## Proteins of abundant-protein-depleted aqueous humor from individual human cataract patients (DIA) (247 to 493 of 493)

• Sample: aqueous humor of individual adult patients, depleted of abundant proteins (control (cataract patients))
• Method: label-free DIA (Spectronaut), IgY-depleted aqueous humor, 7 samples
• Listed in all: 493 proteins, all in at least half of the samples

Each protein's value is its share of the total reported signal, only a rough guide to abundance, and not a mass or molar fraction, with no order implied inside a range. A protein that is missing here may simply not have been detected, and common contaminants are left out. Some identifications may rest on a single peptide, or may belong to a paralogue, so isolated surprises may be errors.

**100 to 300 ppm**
ADGRL1 (Adhesion G protein-coupled receptor L1); AGA (N(4)-(beta-N-acetylglucosaminyl)-L-asparaginase); ALDH3A1 (Aldehyde dehydrogenase, dimeric NADP-preferring); ANXA2 (Annexin A2); ARG1 (Arginase-1); C1QB (Complement C1q subcomponent subunit B); C1RL (Complement C1r subcomponent-like protein); C4BPB (C4b-binding protein beta chain); CALY (Neuron-specific vesicular protein calcyon); CAT (Catalase).
CD14 (Monocyte differentiation antigen CD14); CD163 (Scavenger receptor cysteine-rich type 1 protein M130); CDH5 (Cadherin-5); CFHR3 (Complement factor H-related protein 3); CHL1 (Neural cell adhesion molecule L1-like protein); CNDP1 (Beta-Ala-His dipeptidase); CNTN1 (Contactin-1); COCH (Cochlin); COL1A2 (Collagen alpha-2(I) chain); CPAMD8 (C3 and PZP-like alpha-2-macroglobulin domain-containing protein 8).
CRISP3 (Cysteine-rich secretory protein 3); CRYAA2; CST6 (Cystatin-M); CTBS (Di-N-acetylchitobiase); DAG1 (Dystroglycan 1); DEFB1 (Beta-defensin 1); ENO1 (Alpha-enolase); FGFBP2 (Fibroblast growth factor-binding protein 2); FSTL3 (Follistatin-related protein 3); GOLM1 (Golgi membrane protein 1).
GRN (Progranulin); GSTP1 (Glutathione S-transferase P); HGFAC (Hepatocyte growth factor activator serine protease); HSPA1A (Heat shock 70 kDa protein 1A); HTRA1 (Serine protease HTRA1); IGHV3-13 (Immunoglobulin heavy variable 3-13); IGHV3-15 (Immunoglobulin heavy variable 3-15); IGHV3-43 (Immunoglobulin heavy variable 3-43); IGHV3-49 (Immunoglobulin heavy variable 3-49); IGHV3-64D (Immunoglobulin heavy variable 3-64D).
IGKV1-16 (Immunoglobulin kappa variable 1-16); IGKV1-17 (Immunoglobulin kappa variable 1-17); IGKV1D-16 (Immunoglobulin kappa variable 1D-16); IGKV2D-24 (Probable non-functional immunoglobulin kappa variable 2D-24); IGLV3-25 (Immunoglobulin lambda variable 3-25); ISLR (Immunoglobulin superfamily containing leucine-rich repeat protein); KLK11 (Kallikrein-11); LBP (Lipopolysaccharide-binding protein); LCP1 (Plastin-2); LDHB (L-lactate dehydrogenase B chain).
LOXL1 (Lysyl oxidase homolog 1); MAN1A1 (Mannosyl-oligosaccharide 1,2-alpha-mannosidase IA); MASP1 (Mannan-binding lectin serine protease 1); MDH1 (Malate dehydrogenase, cytoplasmic); MEGF10 (Multiple epidermal growth factor-like domains protein 10); MMP2 (72 kDa type IV collagenase); MST1 (Hepatocyte growth factor-like protein); MUCL1 (Mucin-like protein 1); NCAM1 (Neural cell adhesion molecule 1); NEGR1 (Neuronal growth regulator 1).
NRCAM (Neuronal cell adhesion molecule); NUCB1 (Nucleobindin-1); OAF (Out at first protein homolog); PAPPA2 (Pappalysin-2); PARK7 (Parkinson disease protein 7); PGAM1 (Phosphoglycerate mutase 1); PLXDC2 (Plexin domain-containing protein 2); PPBP (Platelet basic protein); PRELP (Prolargin); PRG4 (Proteoglycan 4).
PZP (Pregnancy zone protein); RNASE4 (Ribonuclease 4); RNASET2 (Ribonuclease T2); RS1 (Retinoschisin); SAA4 (Serum amyloid A-4 protein); SCGB2A1 (Mammaglobin-B); SELL (L-selectin); SERPINA10 (Protein Z-dependent protease inhibitor); SERPINI1 (Neuroserpin); SH3BGRL3 (SH3 domain-binding glutamic acid-rich-like protein 3).
SPARC (SPARC); STAT2 (Signal transducer and activator of transcription 2); SULF2 (Extracellular sulfatase Sulf-2); THBS4 (Thrombospondin-4); TPP1 (Tripeptidyl-peptidase 1); UBB (Polyubiquitin-B); VCAN (Versican core protein); VWF (von Willebrand factor); WFDC12 (WAP four-disulfide core domain protein 12); WFDC2 (WAP four-disulfide core domain protein 2).
WIF1 (Wnt inhibitory factor 1).

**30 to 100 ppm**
ABI3BP (Target of Nesh-SH3); ADAMTS1 (A disintegrin and metalloproteinase with thrombospondin motifs 1); ADM (Pro-adrenomedullin); AGRN (Agrin); ALDOA (Fructose-bisphosphate aldolase A); ANGPTL7 (Angiopoietin-related protein 7); APP (Amyloid-beta precursor protein); ATRN (Attractin); BASP1 (Brain acid soluble protein 1); BCHE (Cholinesterase); CADM1 (Cell adhesion molecule 1); CADM4 (Cell adhesion molecule 4); CCL14 (C-C motif chemokine 14); CCN3 (CCN family member 3); CDH13 (Cadherin-13); CFHR1 (Complement factor H-related protein 1).
CFHR2 (Complement factor H-related protein 2); CFL1 (Cofilin-1); CFP (Properdin); CHGA (Chromogranin-A); CHI3L2 (Chitinase-3-like protein 2); COL1A1 (Collagen alpha-1(I) chain); COL2A1 (Collagen alpha-1(II) chain); COL6A1 (Collagen alpha-1(VI) chain); COL6A3 (Collagen alpha-3(VI) chain); COL9A1 (Collagen alpha-1(IX) chain); COL9A2 (Collagen alpha-2(IX) chain); COLEC11 (Collectin-11); COLEC12 (Collectin-12); COMP (Cartilage oligomeric matrix protein); CREG1 (Protein CREG1); CRYBA1 (Beta-crystallin A3).
CRYBA4 (Beta-crystallin A4); CSF1R (Macrophage colony-stimulating factor 1 receptor); CST4 (Cystatin-S); CSTB (Cystatin-B); CXCL16 (C-X-C motif chemokine 16); EEF1A1 (Elongation factor 1-alpha 1); F11 (Coagulation factor XI); F13A1 (Coagulation factor XIII A chain); FABP5 (Fatty acid-binding protein 5); FCN3 (Ficolin-3); FGFR1 (Fibroblast growth factor receptor 1); GGH (Gamma-glutamyl hydrolase); GOLIM4 (Golgi integral membrane protein 4); GSR (Glutathione reductase, mitochondrial); HEXA (Beta-hexosaminidase subunit alpha); HEXB (Beta-hexosaminidase subunit beta).
HSPA5 (Endoplasmic reticulum chaperone BiP); ICAM2 (Intercellular adhesion molecule 2); ICOSLG (ICOS ligand); IDS (Iduronate 2-sulfatase); IGF1 (Insulin-like growth factor 1); IGFBP3 (Insulin-like growth factor-binding protein 3); IGHV1-18 (Immunoglobulin heavy variable 1-18); IGKV1D-13 (Immunoglobulin kappa variable 1D-13); IGKV2D-29 (Immunoglobulin kappa variable 2D-29); IGLV7-46 (Immunoglobulin lambda variable 7-46); IL6ST (Interleukin-6 receptor subunit beta); IMPG1 (Interphotoreceptor matrix proteoglycan 1); KERA (Keratocan); KLK6 (Kallikrein-6); LAMP1 (Lysosome-associated membrane glycoprotein 1); LDHA (L-lactate dehydrogenase A chain).
LEAP2 (Liver-expressed antimicrobial peptide 2); LMAN2 (Vesicular integral-membrane protein VIP36); LRP1 (Prolow-density lipoprotein receptor-related protein 1); LTF (Lactotransferrin); LYNX1 (Ly-6/neurotoxin-like protein 1); LYPD3 (Ly6/PLAUR domain-containing protein 3); MDK (Midkine); MEGF11 (Multiple epidermal growth factor-like domains protein 11); MEGF6 (Multiple epidermal growth factor-like domains protein 6); MEGF8 (Multiple epidermal growth factor-like domains protein 8); MMRN2 (Multimerin-2); NBL1 (Neuroblastoma suppressor of tumorigenicity 1); NELL2 (Protein kinase C-binding protein NELL2); NENF (Neudesin); NFASC (Neurofascin); NTM (Neurotrimin).
PDIA3 (Protein disulfide-isomerase A3); PEBP1 (Phosphatidylethanolamine-binding protein 1); PEPD (Xaa-Pro dipeptidase); PFN1 (Profilin-1); PGK1 (Phosphoglycerate kinase 1); PI16 (Peptidase inhibitor 16); PIGR (Polymeric immunoglobulin receptor); PKP1 (Plakophilin-1); PLA2G2A (Phospholipase A2, membrane associated); PLTP (Phospholipid transfer protein); POF1B (Protein POF1B); PPIA (Peptidyl-prolyl cis-trans isomerase A); PRDX2 (Peroxiredoxin-2); PROZ (Vitamin K-dependent protein Z); PSG1 (Pregnancy-specific beta-1-glycoprotein 1); PTN (Pleiotrophin).
PTPRJ (Receptor-type tyrosine-protein phosphatase eta); REG1A (Lithostathine-1-alpha); S100A11 (Protein S100-A11); SCG3 (Secretogranin-3); SELENBP1 (Methanethiol oxidase); SEMA3B (Semaphorin-3B); SEMA4B (Semaphorin-4B); SEZ6 (Seizure protein 6 homolog); SH3BGRL (Adapter SH3BGRL); SHISA5 (Protein shisa-5); SPARCL1 (SPARC-like protein 1); SPINK5 (Serine protease inhibitor Kazal-type 5); SPP2 (Secreted phosphoprotein 24); TFF1 (Trefoil factor 1); TGFB2 (Transforming growth factor beta-2 proprotein); TKT (Transketolase).
TNFRSF12A (Tumor necrosis factor receptor superfamily member 12A); TNXB (Tenascin-X); TWSG1 (Twisted gastrulation protein homolog 1); TXN (Thioredoxin); VCAM1 (Vascular cell adhesion protein 1); VCL (Vinculin); VSIG4 (V-set and immunoglobulin domain-containing protein 4); YWHAZ (14-3-3 protein zeta/delta).

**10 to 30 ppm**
ALAD (Delta-aminolevulinic acid dehydratase); ANXA1 (Annexin A1); ANXA5 (Annexin A5); CHIT1 (Chitotriosidase-1); CTSS (Cathepsin S); FLNA (Filamin-A); FUCA2 (Plasma alpha-L-fucosidase); GAA (Lysosomal alpha-glucosidase); GLOD4 (Glyoxalase domain-containing protein 4); HSPB1 (Heat shock protein beta-1); ICAM1 (Intercellular adhesion molecule 1); IL1RAP (Interleukin-1 receptor accessory protein); LGALS7 (Galectin-7); MANSC1 (MANSC domain-containing protein 1); MCAM (Cell surface glycoprotein MUC18); MMP14 (Matrix metalloproteinase-14); NGFR (Tumor necrosis factor receptor superfamily member 16).
PAM (Peptidyl-glycine alpha-amidating monooxygenase); PLXNB2 (Plexin-B2); PROCR (Endothelial protein C receptor); PTPRG (Receptor-type tyrosine-protein phosphatase gamma); S100A9 (Protein S100-A9); SCG2 (Secretogranin-2); SERPINB1 (Leukocyte elastase inhibitor); SPOCK1 (Testican-1); STC1 (Stanniocalcin-1); TMSB4X (Thymosin beta-4); WFIKKN2 (WAP, Kazal, immunoglobulin, Kunitz and NTR domain-containing protein 2).

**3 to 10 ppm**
ARSA (Arylsulfatase A); CADM3 (Cell adhesion molecule 3); COL4A1 (Collagen alpha-1(IV) chain); GPNMB (Transmembrane glycoprotein NMB); HSP90AB1 (Heat shock protein HSP 90-beta); PAPLN (Papilin); SDC1 (Syndecan-1); TGOLN2 (Trans-Golgi network integral membrane protein 2).